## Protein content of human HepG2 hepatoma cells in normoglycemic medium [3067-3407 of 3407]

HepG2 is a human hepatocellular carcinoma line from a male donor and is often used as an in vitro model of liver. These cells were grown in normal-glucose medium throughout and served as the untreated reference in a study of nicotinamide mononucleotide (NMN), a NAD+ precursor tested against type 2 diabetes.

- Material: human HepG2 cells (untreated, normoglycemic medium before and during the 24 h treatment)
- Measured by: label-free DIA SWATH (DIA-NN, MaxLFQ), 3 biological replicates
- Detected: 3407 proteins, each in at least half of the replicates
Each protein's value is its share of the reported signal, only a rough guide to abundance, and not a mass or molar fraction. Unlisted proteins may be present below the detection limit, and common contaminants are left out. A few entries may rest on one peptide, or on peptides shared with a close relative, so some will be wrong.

3067. hCG_36730 [34 ppm]
3068. STXBP4 [Q6ZWJ1] [34 ppm]
3069. VPS51 [Q9UID3] [34 ppm]
3070. USP19 [O94966] [34 ppm]
3071. TUBG2 [Q9NRH3] [34 ppm]
3072. PBX3 [P40426] [34 ppm]
3073. BAG3 [O95817] [33 ppm]
3074. CD74-Ntrk1 [33 ppm]
3075. WDR45L [33 ppm]
3076. SYTL2 [Q9HCH5] [33 ppm]
3077. ARHGEF7 [Q14155] [33 ppm]
3078. IKBKG [Q9Y6K9] [33 ppm]
3079. MDN1 [Q9NU22] [33 ppm]
3080. UTP14A [Q9BVJ6] [33 ppm]
3081. SNX9 [Q9Y5X1] [33 ppm]
3082. CANT1 [Q8WVQ1] [33 ppm]
3083. XPO4 [Q9C0E2] [33 ppm]
3084. VPS18 [Q9P253] [33 ppm]
3085. CHCHD6 [Q9BRQ6] [33 ppm]
3086. YIPF5 [Q969M3] [33 ppm]
3087. RB1 [P06400] [33 ppm]
3088. TRMU [O75648] [32 ppm]
3089. TP53BP2 [Q13625] [32 ppm]
3090. EED [O75530] [32 ppm]
3091. DAB2 [P98082] [32 ppm]
3092. TTC9C [Q8N5M4] [32 ppm]
3093. EHD4 [Q9H223] [32 ppm]
3094. RTF1 [Q92541] [32 ppm]
3095. STAT2 [P52630] [32 ppm]
3096. PUM1 [Q14671] [32 ppm]
3097. VRK2 [Q86Y07] [32 ppm]
3098. KIF22 [Q14807] [32 ppm]
3099. CORO1A [P31146] [32 ppm]
3100. CCDC134 [Q9H6E4] [32 ppm]
3101. NELFCD [Q8IXH7] [32 ppm]
3102. CSDA [32 ppm]
3103. ROCK1 [Q13464] [32 ppm]
3104. MLH1 [P40692] [31 ppm]
3105. PTTG1IP [P53801] [31 ppm]
3106. DDX52 [Q9Y2R4] [31 ppm]
3107. TMEM126B [Q8IUX1] [31 ppm]
3108. IGBP1P2 [31 ppm]
3109. GIT2 [Q14161] [31 ppm]
3110. SEMA3B [Q13214] [31 ppm]
3111. DKFZp727E011 [31 ppm]
3112. HMMR [O75330] [31 ppm]
3113. MLST8 [Q9BVC4] [31 ppm]
3114. CCDC93 [Q567U6] [31 ppm]
3115. CGREF1 [Q99674] [31 ppm]
3116. RNF213 [Q63HN8] [31 ppm]
3117. PSMC6 [P62333] [31 ppm]
3118. CDC16 [Q13042] [31 ppm]
3119. hCG_2044837 [31 ppm]
3120. RELCH [Q9P260] [31 ppm]
3121. hCG_2011153 [31 ppm]
3122. DKFZp779F115 [31 ppm]
3123. RAB5A [P20339] [31 ppm]
3124. MYLK [Q15746] [30 ppm]
3125. MYO18B [Q8IUG5] [30 ppm]
3126. ATPAF2 [Q8N5M1] [30 ppm]
3127. KIF2C [Q99661] [30 ppm]
3128. ACSF3 [Q4G176] [30 ppm]
3129. LGALS1 [P09382] [30 ppm]
3130. NOL10 [Q9BSC4] [30 ppm]
3131. C9orf74 [30 ppm]
3132. PTPN6 [P29350] [30 ppm]
3133. AKAP8L [Q9ULX6] [30 ppm]
3134. CC2D1B [Q5T0F9] [30 ppm]
3135. STAP2 [Q9UGK3] [30 ppm]
3136. AHCYL1 [O43865] [30 ppm]
3137. KDELR2 [P33947] [30 ppm]
3138. CUL4B [Q13620] [30 ppm]
3139. CHMP2A [O43633] [30 ppm]
3140. GOLGA7 [Q7Z5G4] [30 ppm]
3141. RPS6KB2 [Q9UBS0] [30 ppm]
3142. NADSYN1 [Q6IA69] [30 ppm]
3143. SRGAP2 [O75044] [30 ppm]
3144. DNAJB12 [Q9NXW2] [29 ppm]
3145. TAF4 [O00268] [29 ppm]
3146. TP53BP1 [Q12888] [29 ppm]
3147. PPP2R5C [Q13362] [29 ppm]
3148. EPB41L5 [Q9HCM4] [29 ppm]
3149. FILIP1 [Q7Z7B0] [29 ppm]
3150. ANKRD17 [O75179] [29 ppm]
3151. DCAF11 [Q8TEB1] [29 ppm]
3152. KIAA2013 [Q8IYS2] [29 ppm]
3153. Nbla00445 [29 ppm]
3154. CKS1B [P61024] [29 ppm]
3155. HMGN3 [Q15651] [29 ppm]
3156. METTL3 [Q86U44] [29 ppm]
3157. OCRL [Q01968] [29 ppm]
3158. EVA1 [29 ppm]
3159. GTF2H1 [P32780] [29 ppm]
3160. ARHGEF16 [Q5VV41] [29 ppm]
3161. DKFZp686E1893 [29 ppm]
3162. PPIH [O43447] [29 ppm]
3163. GEMIN2 [O14893] [29 ppm]
3164. UBE4B [O95155] [29 ppm]
3165. UBE2L6 [O14933] [29 ppm]
3166. FAM234A [Q9H0X4] [29 ppm]
3167. ORC2L [28 ppm]
3168. HEL-S-66 [28 ppm]
3169. MIA2 [Q96PC5] [28 ppm]
3170. SLX9 [Q9NSI2] [28 ppm]
3171. SPTLC3 [Q9NUV7] [28 ppm]
3172. YME1L1 [Q96TA2] [28 ppm]
3173. KDELC2 [28 ppm]
3174. TNPO2 [O14787] [28 ppm]
3175. PIP4K2B [P78356] [28 ppm]
3176. ZCCHC8 [Q6NZY4] [28 ppm]
3177. DKFZp762C1015 [28 ppm]
3178. AIF1L [Q9BQI0] [28 ppm]
3179. GGA3 [Q9NZ52] [28 ppm]
3180. VPS29 [Q9UBQ0] [28 ppm]
3181. KIF21A [Q7Z4S6] [27 ppm]
3182. DNMT3A [Q9Y6K1] [27 ppm]
3183. GC20 [27 ppm]
3184. ELOVL1 [Q9BW60] [27 ppm]
3185. ZCCHC9 [Q8N567] [27 ppm]
3186. OK/KNS-cl.6 [27 ppm]
3187. ABHD16A [O95870] [27 ppm]
3188. CARNMT1 [Q8N4J0] [27 ppm]
3189. ISCA2 [Q86U28] [27 ppm]
3190. CYP3A7-CYP3A51P [27 ppm]
3191. CGGBP1 [Q9UFW8] [27 ppm]
3192. GNAI1 [P63096] [27 ppm]
3193. ORC4L [27 ppm]
3194. PTDSS2 [Q9BVG9] [27 ppm]
3195. YIF1B [Q5BJH7] [27 ppm]
3196. SUMF2 [Q8NBJ7] [27 ppm]
3197. PPP3R1 [P63098] [26 ppm]
3198. TRPV2 [Q9Y5S1] [26 ppm]
3199. DDX55 [Q8NHQ9] [26 ppm]
3200. ATE1 [O95260] [26 ppm]
3201. PRIM2 [P49643] [26 ppm]
3202. RSF1 [Q96T23] [26 ppm]
3203. TMEM245 [Q9H330] [26 ppm]
3204. NHEJ1 [Q9H9Q4] [25 ppm]
3205. C1R [P00736] [25 ppm]
3206. CDK4 [P11802] [25 ppm]
3207. MBOAT7 [Q96N66] [25 ppm]
3208. IFNGR1 [P15260] [25 ppm]
3209. SPC24 [Q8NBT2] [25 ppm]
3210. POLD2 [P49005] [25 ppm]
3211. CLMN [Q96JQ2] [24 ppm]
3212. CD46 [P15529] [24 ppm]
3213. BCKDHA [P12694] [24 ppm]
3214. SESTD1 [Q86VW0] [24 ppm]
3215. EPN1 [Q9Y6I3] [24 ppm]
3216. SPAG7 [O75391] [24 ppm]
3217. PPP2R1B [P30154] [24 ppm]
3218. HEL-S-10 [24 ppm]
3219. INTS9 [Q9NV88] [24 ppm]
3220. COQ6 [Q9Y2Z9] [24 ppm]
3221. ADAM17 [P78536] [24 ppm]
3222. WAPAL [24 ppm]
3223. SSH3 [Q8TE77] [24 ppm]
3224. SHC1 [P29353] [24 ppm]
3225. RBM19 [Q9Y4C8] [24 ppm]
3226. ENPP1 [P22413] [23 ppm]
3227. OXR1 [Q8N573] [23 ppm]
3228. ORC5L [23 ppm]
3229. CRYZL1 [O95825] [23 ppm]
3230. HEL103 [23 ppm]
3231. ARMC10 [Q8N2F6] [23 ppm]
3232. KIAA1609 [23 ppm]
3233. PRKCI [P41743] [23 ppm]
3234. WDR59 [Q6PJI9] [23 ppm]
3235. PFKFB4 [Q16877] [23 ppm]
3236. FAM50A [Q14320] [23 ppm]
3237. DHRS7B [Q6IAN0] [23 ppm]
3238. HSF1 [Q00613] [23 ppm]
3239. ACOX2 [Q99424] [23 ppm]
3240. NDRG2 [Q9UN36] [23 ppm]
3241. FCHSD2 [O94868] [23 ppm]
3242. WDR5 [P61964] [23 ppm]
3243. ARHGAP12 [Q8IWW6] [23 ppm]
3244. GNL3L [Q9NVN8] [23 ppm]
3245. BAG5 [Q9UL15] [22 ppm]
3246. CHD1L [Q86WJ1] [22 ppm]
3247. RRAS2 [P62070] [22 ppm]
3248. MED24 [O75448] [22 ppm]
3249. ZFC3H1 [O60293] [22 ppm]
3250. AGPS [O00116] [22 ppm]
3251. feat [22 ppm]
3252. PHF3 [Q92576] [22 ppm]
3253. LRP1 [Q07954] [22 ppm]
3254. TRIR [Q9BQ61] [22 ppm]
3255. POU2F1 [P14859] [22 ppm]
3256. AKT1S1 [Q96B36] [22 ppm]
3257. PPP6R2 [O75170] [22 ppm]
3258. TAF5 [Q15542] [22 ppm]
3259. RANBP10 [Q6VN20] [22 ppm]
3260. POLD3 [Q15054] [22 ppm]
3261. HEXIM2 [Q96MH2] [21 ppm]
3262. UNC13D [Q70J99] [21 ppm]
3263. PIK3R4 [Q99570] [21 ppm]
3264. ALG3 [Q92685] [21 ppm]
3265. DCTN5 [Q9BTE1] [21 ppm]
3266. ZNF346 [Q9UL40] [21 ppm]
3267. GLTSCR2 [21 ppm]
3268. MET [P08581] [21 ppm]
3269. NAA20 [P61599] [21 ppm]
3270. GOLPH3L [Q9H4A5] [21 ppm]
3271. MTRF1L [Q9UGC7] [21 ppm]
3272. F8 [P00451] [21 ppm]
3273. PACS1 [Q6VY07] [21 ppm]
3274. TMEM59 [Q9BXS4] [21 ppm]
3275. UBE2F [Q969M7] [21 ppm]
3276. DPH5 [Q9H2P9] [21 ppm]
3277. USP36 [Q9P275] [21 ppm]
3278. SLC2A4 [P14672] [20 ppm]
3279. NEDD4 [P46934] [20 ppm]
3280. PIK3C2A [O00443] [20 ppm]
3281. EXOC6B [Q9Y2D4] [20 ppm]
3282. VIRMA [Q69YN4] [20 ppm]
3283. EPN2 [O95208] [20 ppm]
3284. EIF2B4 [Q9UI10] [20 ppm]
3285. NCDN [Q9UBB6] [20 ppm]
3286. DPY19L1 [Q2PZI1] [20 ppm]
3287. OPTN [Q96CV9] [20 ppm]
3288. PNAS-3 [20 ppm]
3289. IAH1 [Q2TAA2] [20 ppm]
3290. EPS15 [P42566] [20 ppm]
3291. SART1 [O43290] [20 ppm]
3292. DKFZp686D10173 [20 ppm]
3293. PXN [P49023] [20 ppm]
3294. PPP1R10 [Q96QC0] [20 ppm]
3295. FLJ20323 [20 ppm]
3296. ITSN2 [Q9NZM3] [20 ppm]
3297. COMMD6 [Q7Z4G1] [20 ppm]
3298. POLR1A [O95602] [19 ppm]
3299. CYTH2 [Q99418] [19 ppm]
3300. SLC25A12 [O75746] [19 ppm]
3301. DAB2IP [Q5VWQ8] [19 ppm]
3302. INTS14 [Q96SY0] [19 ppm]
3303. DCP1B [Q8IZD4] [19 ppm]
3304. ATP2C1 [P98194] [19 ppm]
3305. JAG1 [P78504] [19 ppm]
3306. LMCD1 [Q9NZU5] [19 ppm]
3307. PIGG [Q5H8A4] [19 ppm]
3308. SIRT6 [Q8N6T7] [19 ppm]
3309. SLC12A4 [Q9UP95] [19 ppm]
3310. ZNF428 [Q96B54] [19 ppm]
3311. ROBO1 [Q9Y6N7] [19 ppm]
3312. FKBP14 [Q9NWM8] [19 ppm]
3313. HYAL1 [Q12794] [19 ppm]
3314. KIAA0406 [19 ppm]
3315. MPHOSPH6 [Q99547] [19 ppm]
3316. DUS3L [Q96G46] [19 ppm]
3317. Bbtx1 [18 ppm]
3318. TMEM9 [Q9P0T7] [18 ppm]
3319. ANKRD13B [Q86YJ7] [18 ppm]
3320. FAM3C [Q92520] [18 ppm]
3321. ERCC3 [P19447] [18 ppm]
3322. ATP6V0A1 [Q93050] [18 ppm]
3323. PKP4 [Q99569] [18 ppm]
3324. PEA15 [Q15121] [18 ppm]
3325. TRRAP [Q9Y4A5] [18 ppm]
3326. VPS13C [Q709C8] [18 ppm]
3327. ACO2 [Q99798] [18 ppm]
3328. ASDURF [L0R819] [18 ppm]
3329. VPS28 [Q9UK41] [18 ppm]
3330. CRTC1 [Q6UUV9] [17 ppm]
3331. AURKB [Q96GD4] [17 ppm]
3332. MRRF [Q96E11] [17 ppm]
3333. HEATR3 [Q7Z4Q2] [17 ppm]
3334. CNOT7 [Q9UIV1] [17 ppm]
3335. CPEB1 [Q9BZB8] [17 ppm]
3336. TAOK2 [Q9UL54] [17 ppm]
3337. WDR11 [Q9BZH6] [17 ppm]
3338. DHRS1 [Q96LJ7] [17 ppm]
3339. BTF3L4 [Q96K17] [16 ppm]
3340. PTOV1 [Q86YD1] [16 ppm]
3341. STAU2 [Q9NUL3] [16 ppm]
3342. ARMC1 [Q9NVT9] [16 ppm]
3343. CHMP7 [Q8WUX9] [16 ppm]
3344. TRIM47 [Q96LD4] [16 ppm]
3345. COPS7A [Q9UBW8] [16 ppm]
3346. GLT25D2 [15 ppm]
3347. ITCH [Q96J02] [15 ppm]
3348. SPTB [P11277] [15 ppm]
3349. MED6 [O75586] [15 ppm]
3350. BRI3BP [Q8WY22] [15 ppm]
3351. LRSAM1 [Q6UWE0] [15 ppm]
3352. C7orf50 [15 ppm]
3353. ATP6AP2 [O75787] [15 ppm]
3354. CEP170 [Q5SW79] [15 ppm]
3355. BNIP3 [Q12983] [15 ppm]
3356. TCF25 [Q9BQ70] [15 ppm]
3357. C12orf31 [15 ppm]
3358. UBQLN4 [Q9NRR5] [15 ppm]
3359. MSH3 [P20585] [14 ppm]
3360. BDH2 [Q9BUT1] [14 ppm]
3361. SDR39U1 [Q9NRG7] [14 ppm]
3362. UBR7 [Q8N806] [14 ppm]
3363. RBM34 [P42696] [14 ppm]
3364. FMNL2 [Q96PY5] [14 ppm]
3365. RSRC2 [Q7L4I2] [14 ppm]
3366. CYP3A5 [P20815] [14 ppm]
3367. FLJ11021 [14 ppm]
3368. CHTOP [Q9Y3Y2] [14 ppm]
3369. TAF10 [Q12962] [14 ppm]
3370. SLC35E1 [Q96K37] [14 ppm]
3371. BCKDK [O14874] [14 ppm]
3372. hCG_2004001 [14 ppm]
3373. CCDC25 [Q86WR0] [13 ppm]
3374. LRMDA [Q9H2I8] [13 ppm]
3375. PPM1B [O75688] [13 ppm]
3376. PXMP2 [Q9NR77] [13 ppm]
3377. SIRT1 [Q96EB6] [12 ppm]
3378. MMS22L [Q6ZRQ5] [12 ppm]
3379. PPFIA1 [Q13136] [12 ppm]
3380. SLAIN2 [Q9P270] [12 ppm]
3381. TTI2 [Q6NXR4] [12 ppm]
3382. TMEM14C [Q9P0S9] [11 ppm]
3383. WNK1 [Q9H4A3] [11 ppm]
3384. CD7 [P09564] [11 ppm]
3385. NGEF [Q8N5V2] [11 ppm]
3386. APAF1 [O14727] [11 ppm]
3387. DHRSX [Q8N5I4] [11 ppm]
3388. HMGN4 [O00479] [11 ppm]
3389. QRICH1 [Q2TAL8] [11 ppm]
3390. WUGSC:H_DJ0855D21.2 [10 ppm]
3391. UBE2V2 [Q15819] [10 ppm]
3392. TMA16 [Q96EY4] [10 ppm]
3393. SH3KBP1 [Q96B97] [10 ppm]
3394. GFER [P55789] [9.6 ppm]
3395. SMPD3 [Q9NY59] [9.2 ppm]
3396. ERBB2IP [9.2 ppm]
3397. SLC7A6 [Q92536] [8.5 ppm]
3398. UPF3B [Q9BZI7] [8.1 ppm]
3399. TLK2 [Q86UE8] [7.8 ppm]
3400. DHX8 [Q14562] [7.6 ppm]
3401. FBXO44 [Q9H4M3] [7 ppm]
3402. IDH3G [P51553] [6.7 ppm]
3403. FAM91A1 [Q658Y4] [6.3 ppm]
3404. TTYH3 [Q9C0H2] [6.1 ppm]
3405. MYO5B [Q9ULV0] [5.6 ppm]
3406. cICK0721Q.2 [5.5 ppm]
3407. MBNL1 [Q9NR56] [4.7 ppm]